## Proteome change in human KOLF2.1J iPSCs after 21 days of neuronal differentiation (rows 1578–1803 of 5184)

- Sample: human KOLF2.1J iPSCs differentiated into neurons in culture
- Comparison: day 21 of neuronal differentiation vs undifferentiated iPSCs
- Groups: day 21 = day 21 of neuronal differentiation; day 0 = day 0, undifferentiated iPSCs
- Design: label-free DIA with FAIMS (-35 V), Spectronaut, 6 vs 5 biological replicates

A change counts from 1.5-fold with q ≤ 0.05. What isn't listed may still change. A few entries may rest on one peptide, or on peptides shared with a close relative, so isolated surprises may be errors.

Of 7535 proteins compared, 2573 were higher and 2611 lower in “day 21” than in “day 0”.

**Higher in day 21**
- GSK3B – Glycogen synthase kinase-3 beta [6.3x, 6/6 agree, q=8e-09]
- CLIP1 – CAP-Gly domain-containing linker protein 1 [6.3x, 6/6 agree, q=4e-12]
- KATNAL1 – Katanin p60 ATPase-containing subunit A-like 1 [6.3x, 6/6 agree, q=2e-08]
- EPM2AIP1 – EPM2A-interacting protein 1 [6.3x, 6/6 agree, q=7e-10]
- SNX4 – Sorting nexin-4 [6.2x, 6/6 agree, q=1e-12]
- SOD2 – Superoxide dismutase [Mn], mitochondrial [6.2x, 6/6 agree, q=5e-11]
- SNX19 – Sorting nexin-19 [6.2x, 6/6 agree, q=5e-07]
- CENPQ – Centromere protein Q [6.2x, 6/6 agree, q=3e-11]
- PTPN5 – Tyrosine-protein phosphatase non-receptor type 5 [6.2x, 6/6 agree, q=1e-05]
- NAP1L5 – Nucleosome assembly protein 1-like 5 [6.2x, 6/6 agree, q=1e-08]
- ARPC5 – Actin-related protein 2/3 complex subunit 5 [6.2x, 6/6 agree, q=2e-06]
- TUBB2B – Tubulin beta-2B chain [6.2x, 6/6 agree, q=3e-09]
- SAMD10 – Sterile alpha motif domain-containing protein 10 [6.2x, 6/6 agree, q=6e-07]
- GPM6B – Glycoprotein M6B [6.2x, 6/6 agree, q=1e-10]
- CACNG8 – Voltage-dependent calcium channel gamma-8 subunit [6.2x, 6/6 agree, q=1e-08]
- PTEN – Phosphatidylinositol 3,4,5-trisphosphate 3-phosphatase and dual-specificity protein phosphatase PTEN [6.1x, 6/6 agree, q=4e-10]
- RAP1GDS1 – Rap1 GTPase-GDP dissociation stimulator 1 [6.1x, 6/6 agree, q=7e-10]
- DCTN5 – Dynactin subunit 5 [6.1x, 6/6 agree, q=2e-11]
- KIAA1217 – Sickle tail protein homolog [6.1x, 6/6 agree, q=9e-09]
- FSD1 – Fibronectin type III and SPRY domain-containing protein 1 [6.1x, 6/6 agree, q=2e-11]
- DOT1L – Histone-lysine N-methyltransferase, H3 lysine-79 specific [6.1x, 6/6 agree, q=4e-07]
- ASAH1 – Acid ceramidase [6.1x, 6/6 agree, q=9e-11]
- VAV3 – Guanine nucleotide exchange factor VAV3 [6.1x, 6/6 agree, q=1e-12]
- GAREM1 – GRB2-associated and regulator of MAPK protein 1 [6.1x, 6/6 agree, q=6e-10]
- FBXL20 – F-box/LRR-repeat protein 20 [6.1x, 6/6 agree, q=0.0002]
- ATP6V1E1 – V-type proton ATPase subunit E 1 [6.1x, 6/6 agree, q=8e-11]
- TFDP1 – Transcription factor Dp-1 [6.1x, 5/5 agree, q=5e-10]
- SLITRK3 – SLIT and NTRK-like protein 3 [6.1x, 6/6 agree, q=0.0001]
- PCLO – Protein piccolo [6.1x, 6/6 agree, q=0.0002]
- CAMKK2 – Calcium/calmodulin-dependent protein kinase kinase 2 [6x, 6/6 agree, q=1e-08]
- PTN – Pleiotrophin [6x, 5/5 agree, q=4e-07]
- CES2 – Cocaine esterase [6x, 5/5 agree, q=0.0003]
- UNC13A – Protein unc-13 homolog A [6x, 6/6 agree, q=9e-08]
- NEDD4L – E3 ubiquitin-protein ligase NEDD4-like [6x, 6/6 agree, q=4e-12]
- LRCH1 – Leucine-rich repeat and calponin homology domain-containing protein 1 [6x, 6/6 agree, q=4e-08]
- KLHDC8B – Kelch domain-containing protein 8B [6x, 6/6 agree, q=0.002]
- FZD3 – Frizzled-3 [6x, 6/6 agree, q=6e-09]
- ANTXR2 – Anthrax toxin receptor 2 [6x, 6/6 agree, q=1e-09]
- CERS1 – Ceramide synthase 1 [6x, 6/6 agree, q=2e-09]
- GLIPR2 – Golgi-associated plant pathogenesis-related protein 1 [6x, 6/6 agree, q=9e-13]
- TNK2 – Activated CDC42 kinase 1 [6x, 6/6 agree, q=1e-08]
- KLHL42 – Kelch-like protein 42 [5.9x, 6/6 agree, q=5e-10]
- TAPT1 – Transmembrane anterior posterior transformation protein 1 homolog [5.9x, 6/6 agree, q=1e-07]
- WDR13 – WD repeat-containing protein 13 [5.9x, 6/6 agree, q=5e-08]
- DNAJC5 – DnaJ homolog subfamily C member 5 [5.9x, 6/6 agree, q=7e-10]
- GAB2 – GRB2-associated-binding protein 2 [5.9x, 6/6 agree, q=4e-05]
- PRDX5 – Peroxiredoxin-5, mitochondrial [5.9x, 6/6 agree, q=7e-12]
- LNPEP – Leucyl-cystinyl aminopeptidase [5.9x, 6/6 agree, q=1e-07]
- RAB11FIP2 – Rab11 family-interacting protein 2 [5.9x, 6/6 agree, q=3e-07]
- ATP1A3 – Sodium/potassium-transporting ATPase subunit alpha-3 [5.9x, 6/6 agree, q=2e-07]
- KIF21A – Kinesin-like protein KIF21A [5.9x, 6/6 agree, q=1e-11]
- AMOT – Angiomotin [5.9x, 5/6 agree, q=0.01]
- DKK3 – Dickkopf-related protein 3 [5.9x, 6/6 agree, q=3e-10]
- KIFAP3 – Kinesin-associated protein 3 [5.9x, 6/6 agree, q=1e-08]
- PCDH7 – Protocadherin-7 [5.9x, 6/6 agree, q=4e-10]
- OXSM – 3-oxoacyl-[acyl-carrier-protein] synthase, mitochondrial [5.8x, 6/6 agree, q=1e-07]
- UNC13B – Unc-13 homolog B [5.8x, 6/6 agree, q=3e-10]
- SLIT2 – Slit homolog 2 protein [5.8x, 6/6 agree, q=4e-09]
- ASAP2 – Arf-GAP with SH3 domain, ANK repeat and PH domain-containing protein 2 [5.8x, 6/6 agree, q=1e-09]
- GFOD2 – Glucose-fructose oxidoreductase domain-containing protein 2 [5.8x, 6/6 agree, q=7e-07]
- CCDC184 – Coiled-coil domain-containing protein 184 [5.8x, 6/6 agree, q=0.01]
- CLSTN2 – Calsyntenin-2 [5.8x, 6/6 agree, q=1e-06]
- CDS2 – Phosphatidate cytidylyltransferase 2 [5.7x, 6/6 agree, q=1e-09]
- OPTN – Optineurin [5.7x, 6/6 agree, q=0.0005]
- OSBPL5 – Oxysterol-binding protein-related protein 5 [5.7x, 6/6 agree, q=1e-09]
- CTIF – CBP80/20-dependent translation initiation factor [5.7x, 6/6 agree, q=4e-12]
- RMC1 – Regulator of MON1-CCZ1 complex [5.7x, 6/6 agree, q=2e-08]
- BRSK2 – Serine/threonine-protein kinase BRSK2 [5.7x, 6/6 agree, q=4e-10]
- ACVR1B – Activin receptor type-1B [5.7x, 6/6 agree, q=6e-07]
- RAC3 – Ras-related C3 botulinum toxin substrate 3 [5.7x, 6/6 agree, q=2e-08]
- BLMH – Bleomycin hydrolase [5.7x, 6/6 agree, q=8e-07]
- ARSA – Arylsulfatase A [5.7x, 6/6 agree, q=4e-10]
- RAB4B – Ras-related protein Rab-4B [5.7x, 6/6 agree, q=3e-08]
- PTPRF – Receptor-type tyrosine-protein phosphatase F [5.6x, 6/6 agree, q=2e-13]
- TC2N – Tandem C2 domains nuclear protein [5.6x, 5/6 agree, q=0.008]
- PRXL2B – Prostamide/prostaglandin F synthase [5.6x, 6/6 agree, q=0.0002]
- FAHD1 – Oxaloacetate tautomerase FAHD1, mitochondrial [5.6x, 6/6 agree, q=1e-09]
- BLM – RecQ-like DNA helicase BLM [5.6x, 5/6 agree, q=0.01]
- TNC – Tenascin [5.6x, 6/6 agree, q=0.0004]
- PODXL2 – Podocalyxin-like protein 2 [5.6x, 6/6 agree, q=2e-08]
- NGFR – Tumor necrosis factor receptor superfamily member 16 [5.6x, 6/6 agree, q=2e-06]
- EML2 – Echinoderm microtubule-associated protein-like 2 [5.6x, 6/6 agree, q=1e-05]
- TRIM46 – Tripartite motif-containing protein 46 [5.6x, 6/6 agree, q=8e-07]
- BBOX1 – Gamma-butyrobetaine dioxygenase [5.6x, 6/6 agree, q=4e-07]
- RAB5B – Ras-related protein Rab-5B [5.6x, 6/6 agree, q=9e-10]
- AOX1 – Aldehyde oxidase [5.5x, 6/6 agree, q=6e-06]
- PHACTR1 – Phosphatase and actin regulator 1 [5.5x, 6/6 agree, q=0.04]
- SHISA2 – Protein shisa-2 homolog [5.5x, 6/6 agree, q=3e-07]
- SLC22A17 – Solute carrier family 22 member 17 [5.5x, 6/6 agree, q=4e-09]
- CYB5R2 – NADH-cytochrome b5 reductase 2 [5.5x, 6/6 agree, q=9e-11]
- TTN – Titin [5.5x, 6/6 agree, q=5e-05]
- TM7SF2 – Delta(14)-sterol reductase TM7SF2 [5.5x, 6/6 agree, q=5e-11]
- RFK – Riboflavin kinase [5.5x, 6/6 agree, q=4e-06]
- HDAC6 – Protein deacetylase HDAC6 [5.5x, 6/6 agree, q=2e-08]
- PPM1L – Protein phosphatase 1L [5.5x, 6/6 agree, q=1e-06]
- DTX3 – Probable E3 ubiquitin-protein ligase DTX3 [5.5x, 6/6 agree, q=4e-06]
- NETO2 – Neuropilin and tolloid-like protein 2 [5.5x, 6/6 agree, q=9e-06]
- RPS6KA3 – Ribosomal protein S6 kinase alpha-3 [5.5x, 6/6 agree, q=1e-10]
- NPTN – Neuroplastin [5.4x, 6/6 agree, q=2e-06]
- SLC25A44 – Solute carrier family 25 member 44 [5.4x, 6/6 agree, q=0.0002]
- MTFR1L – Mitochondrial fission regulator 1-like [5.4x, 6/6 agree, q=4e-11]
- NIPSNAP3B – Protein NipSnap homolog 3B [5.4x, 6/6 agree, q=3e-06]
- STK32C – Serine/threonine-protein kinase 32C [5.4x, 6/6 agree, q=5e-07]
- SUN2 – SUN domain-containing protein 2 [5.4x, 6/6 agree, q=7e-07]
- ACTR1B – Beta-centractin [5.4x, 6/6 agree, q=2e-12]
- BSN – Protein bassoon [5.4x, 6/6 agree, q=0.03]
- SDSL – Serine dehydratase-like [5.4x, 6/6 agree, q=1e-06]
- FMN2 – Formin-2 [5.3x, 6/6 agree, q=4e-09]
- STX7 – Syntaxin-7 [5.3x, 6/6 agree, q=4e-11]
- PLCH2 – 1-phosphatidylinositol 4,5-bisphosphate phosphodiesterase eta-2 [5.3x, 6/6 agree, q=3e-05]
- IDH2 – Isocitrate dehydrogenase [NADP], mitochondrial [5.3x, 6/6 agree, q=6e-12]
- SLITRK5 – SLIT and NTRK-like protein 5 [5.3x, 6/6 agree, q=0.0003]
- MAGI2 – Membrane-associated guanylate kinase, WW and PDZ domain-containing protein 2 [5.3x, 6/6 agree, q=1e-07]

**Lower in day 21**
- ERRFI1 – ERBB receptor feedback inhibitor 1 [4.2x, 6/6 agree, q=3e-06]
- PSAT1 – Phosphoserine aminotransferase [4.2x, 6/6 agree, q=2e-13]
- PIAS3 – E3 SUMO-protein ligase PIAS3 [4.2x, 6/6 agree, q=7e-08]
- TP53BP2 – Apoptosis-stimulating of p53 protein 2 [4.2x, 6/6 agree, q=1e-08]
- MGME1 – Mitochondrial genome maintenance exonuclease 1 [4.2x, 6/6 agree, q=1e-08]
- POLR3C – DNA-directed RNA polymerase III subunit RPC3 [4.2x, 6/6 agree, q=6e-06]
- RCL1 – RNA 3'-terminal phosphate cyclase-like protein [4.2x, 6/6 agree, q=4e-10]
- SNUPN – Snurportin-1 [4.2x, 5/5 agree, q=1e-06]
- PPIF – Peptidyl-prolyl cis-trans isomerase F, mitochondrial [4.2x, 6/6 agree, q=2e-10]
- SERBP1 – SERPINE1 mRNA-binding protein 1 [4.2x, 6/6 agree, q=3e-11]
- ORC3 – Origin recognition complex subunit 3 [4.2x, 6/6 agree, q=6e-11]
- RHOG – Rho-related GTP-binding protein RhoG [4.2x, 6/6 agree, q=7e-09]
- NOLC1 – Nucleolar and coiled-body phosphoprotein 1 [4.2x, 6/6 agree, q=7e-11]
- UTP4 – U3 small nucleolar RNA-associated protein 4 homolog [4.1x, 6/6 agree, q=2e-08]
- TOE1 – Target of EGR1 protein 1 [4.1x, 6/6 agree, q=2e-10]
- TSEN2 – tRNA-splicing endonuclease subunit Sen2 [4.1x, 6/6 agree, q=2e-08]
- RIPK1 – Receptor-interacting serine/threonine-protein kinase 1 [4.1x, 6/6 agree, q=8e-07]
- PRC1 – Protein regulator of cytokinesis 1 [4.1x, 6/6 agree, q=3e-07]
- MNAT1 – CDK-activating kinase assembly factor MAT1 [4.1x, 5/5 agree, q=9e-08]
- RBBP7 – Histone-binding protein RBBP7 [4.1x, 6/6 agree, q=4e-06]
- UTP15 – U3 small nucleolar RNA-associated protein 15 homolog [4.1x, 6/6 agree, q=7e-10]
- GMPS – GMP synthase [glutamine-hydrolyzing] [4.1x, 6/6 agree, q=3e-11]
- YBX2 – Y-box-binding protein 2 [4.1x, 6/6 agree, q=1e-07]
- LSG1 – Large subunit GTPase 1 homolog [4.1x, 6/6 agree, q=6e-11]
- UBR5 – E3 ubiquitin-protein ligase UBR5 [4.1x, 6/6 agree, q=8e-11]
- SFXN2 – Sideroflexin-2 [4.1x, 5/5 agree, q=0.002]
- BOP1 – Ribosome biogenesis protein BOP1 [4.1x, 6/6 agree, q=1e-10]
- RPL23A – Large ribosomal subunit protein uL23 [4.1x, 6/6 agree, q=5e-07]
- PRRC2C – Proline rich coiled-coil 2C [4.1x, 6/6 agree, q=4e-09]
- HMMR – Hyaluronan mediated motility receptor [4.1x, 3/3 agree, q=1e-05]
- KLF3 – Krueppel-like factor 3 [4.1x, 2/2 agree, q=0.003]
- HMGA1 – High mobility group protein HMG-I/HMG-Y [4.1x, 6/6 agree, q=5e-11]
- CDC73 – Parafibromin [4.1x, 6/6 agree, q=4e-11]
- BMS1 – Ribosome biogenesis protein BMS1 homolog [4.1x, 6/6 agree, q=3e-09]
- PKN2 – Serine/threonine-protein kinase N2 [4.1x, 6/6 agree, q=4e-09]
- BRAT1 – Integrator complex assembly factor BRAT1 [4.1x, 6/6 agree, q=8e-09]
- ANLN – Anillin [4x, 5/5 agree, q=0.0009]
- NAA16 – N-alpha-acetyltransferase 16, NatA auxiliary subunit [4x, 6/6 agree, q=1e-08]
- RPS19 – Small ribosomal subunit protein eS19 [4x, 6/6 agree, q=5e-09]
- RPF1 – Ribosome production factor 1 [4x, 6/6 agree, q=3e-06]
- TTC4 – Tetratricopeptide repeat protein 4 [4x, 6/6 agree, q=4e-07]
- CWC22 – Pre-mRNA-splicing factor CWC22 homolog [4x, 6/6 agree, q=8e-08]
- TTC27 – Tetratricopeptide repeat protein 27 [4x, 6/6 agree, q=5e-08]
- CA2 – Carbonic anhydrase 2 [4x, 6/6 agree, q=1e-05]
- PIK3C2A – Phosphatidylinositol 4-phosphate 3-kinase C2 domain-containing subunit alpha [4x, 6/6 agree, q=9e-09]
- NAP1L1 – Nucleosome assembly protein 1 like 1 [4x, 6/6 agree, q=2e-11]
- ITGAV – Integrin alpha-V [4x, 6/6 agree, q=0.001]
- RECQL5 – ATP-dependent DNA helicase Q5 [4x, 4/4 agree, q=8e-07]
- CGN – Cingulin [4x, 6/6 agree, q=1e-06]
- CLK2 – Dual specificity protein kinase CLK2 [4x, 6/6 agree, q=5e-08]
- SCD – Stearoyl-CoA desaturase [4x, 6/6 agree, q=1e-09]
- LRRC42 – Leucine-rich repeat-containing protein 42 [4x, 5/5 agree, q=0.0001]
- ARHGEF4 – Rho guanine nucleotide exchange factor 4 [4x, 6/6 agree, q=8e-05]
- KIF23 – Kinesin-like protein KIF23 [4x, 2/2 agree, q=0.01]
- LAMTOR5 – Ragulator complex protein LAMTOR5 [4x, 3/3 agree, q=0.009]
- POT1 – Protection of telomeres protein 1 [4x, 4/4 agree, q=0.05]
- TOR1AIP2 – Torsin-1A-interacting protein 2 [4x, 6/6 agree, q=2e-06]
- DHRS4 – Dehydrogenase/reductase SDR family member 4 [4x, 6/6 agree, q=0.002]
- FAM193B – Protein FAM193B [4x, 5/5 agree, q=2e-05]
- FBLN1 – Fibulin-1 [4x, 4/4 agree, q=2e-05]
- ELAC2 – Zinc phosphodiesterase ELAC protein 2 [4x, 6/6 agree, q=1e-11]
- ARHGAP17 – Rho GTPase-activating protein 17 [4x, 6/6 agree, q=2e-09]
- NEPRO – Nucleolus and neural progenitor protein [3.9x, 3/3 agree, q=0.001]
- STAT1 – Signal transducer and activator of transcription 1-alpha/beta [3.9x, 6/6 agree, q=2e-11]
- MVB12A – Multivesicular body subunit 12A [3.9x, 6/6 agree, q=6e-07]
- NELFCD – Negative elongation factor C/D [3.9x, 6/6 agree, q=7e-09]
- NUFIP2 – FMR1-interacting protein NUFIP2 [3.9x, 6/6 agree, q=6e-10]
- SPAG7 – Sperm-associated antigen 7 [3.9x, 6/6 agree, q=1e-08]
- IMP3 – U3 small nucleolar ribonucleoprotein protein IMP3 [3.9x, 6/6 agree, q=2e-09]
- ITPR2 – Inositol 1,4,5-trisphosphate-gated calcium channel ITPR2 [3.9x, 4/4 agree, q=0.002]
- DPH2 – 2-(3-amino-3-carboxypropyl)histidine synthase subunit 2 [3.9x, 6/6 agree, q=4e-09]
- PARP14 – Protein mono-ADP-ribosyltransferase PARP14 [3.9x, 2/2 agree, q=0.0003]
- SLC16A1 – Monocarboxylate transporter 1 [3.9x, 6/6 agree, q=1e-10]
- DNAJC21 – DnaJ homolog subfamily C member 21 [3.9x, 4/5 agree, q=0.008]
- SIRT1 – NAD-dependent protein deacetylase sirtuin-1 [3.9x, 6/6 agree, q=2e-11]
- ATP6V0A2 – V-type proton ATPase 116 kDa subunit a 2 [3.9x, 6/6 agree, q=1e-07]
- E2F6 – Transcription factor E2F6 [3.9x, 3/3 agree, q=4e-05]
- CREBBP – CREB-binding protein [3.9x, 6/6 agree, q=2e-11]
- TJP1 – Zona occludens protein 1 [3.9x, 6/6 agree, q=2e-10]
- SNX8 – Sorting nexin-8 [3.9x, 4/4 agree, q=5e-08]
- PPFIBP2 – Liprin-beta-2 [3.9x, 3/3 agree, q=0.0008]
- TIMMDC1 – Complex I assembly factor TIMMDC1, mitochondrial [3.9x, 6/6 agree, q=7e-07]
- GRWD1 – Glutamate-rich WD repeat-containing protein 1 [3.9x, 6/6 agree, q=5e-12]
- TMF1 – TATA element modulatory factor [3.9x, 6/6 agree, q=8e-08]
- CENPP – Centromere protein P [3.9x, 2/2 agree, q=0.0002]
- CTSC – Dipeptidyl peptidase 1 [3.9x, 6/6 agree, q=0.0001]
- ZDHHC7 – Palmitoyltransferase ZDHHC7 [3.9x, 2/2 agree, q=0.0002]
- CSTF3 – Cleavage stimulation factor subunit 3 [3.9x, 6/6 agree, q=1e-10]
- METTL18 – Histidine protein methyltransferase 1 homolog [3.9x, 6/6 agree, q=1e-07]
- NADK – NAD kinase [3.9x, 4/4 agree, q=2e-07]
- POGLUT3 – Protein O-glucosyltransferase 3 [3.8x, 6/6 agree, q=1e-05]
- ADA – Adenosine deaminase [3.8x, 2/2 agree, q=9e-06]
- ABCF2 – ATP-binding cassette sub-family F member 2 [3.8x, 6/6 agree, q=3e-11]
- RBM7 – RNA-binding protein 7 [3.8x, 6/6 agree, q=4e-10]
- ARK2N – Protein ARK2N [3.8x, 6/6 agree, q=1e-08]
- SQSTM1 – Sequestosome-1 [3.8x, 6/6 agree, q=3e-10]
- ORMDL2/ORMDL1 – ORM1-like protein 2 [3.8x, 6/6 agree, q=2e-08]
- CDK5RAP2 – CDK5 regulatory subunit-associated protein 2 [3.8x, 3/3 agree, q=8e-06]
- MEPCE – 7SK snRNA methylphosphate capping enzyme [3.8x, 6/6 agree, q=8e-05]
- EIF1AY/EIF1AX – Eukaryotic translation initiation factor 1A, Y-chromosomal [3.8x, 6/6 agree, q=0.009]
- PRORP – Mitochondrial ribonuclease P catalytic subunit [3.8x, 6/6 agree, q=5e-09]
- MTRF1 – Peptide chain release factor 1, mitochondrial [3.8x, 5/5 agree, q=7e-06]
- GIGYF1 – GRB10-interacting GYF protein 1 [3.8x, 5/5 agree, q=0.0001]
- EXOSC7 – Exosome complex component RRP42 [3.8x, 6/6 agree, q=4e-11]
- POLR1H – DNA-directed RNA polymerase I subunit RPA12 [3.8x, 6/6 agree, q=2e-05]
- BUD23 – 18S rRNA (guanine-N(7))-methyltransferase [3.8x, 3/3 agree, q=4e-06]
- FLNB – Filamin-B [3.8x, 6/6 agree, q=1e-10]
- CDK12 – Cyclin-dependent kinase 12 [3.8x, 6/6 agree, q=2e-07]
- GNAT3 – Guanine nucleotide-binding protein G(t) subunit alpha-3 [3.8x, 6/6 agree, q=1e-05]
- ATG2A – Autophagy-related protein 2 homolog A [3.8x, 4/4 agree, q=3e-05]
- GSTCD – Glutathione S-transferase C-terminal domain-containing protein [3.8x, 6/6 agree, q=3e-08]
- GTF2H2/GTF2H2C – General transcription factor IIH subunit 2 [3.8x, 4/4 agree, q=0.002]
- TRIM28 – Transcription intermediary factor 1-beta [3.8x, 6/6 agree, q=2e-12]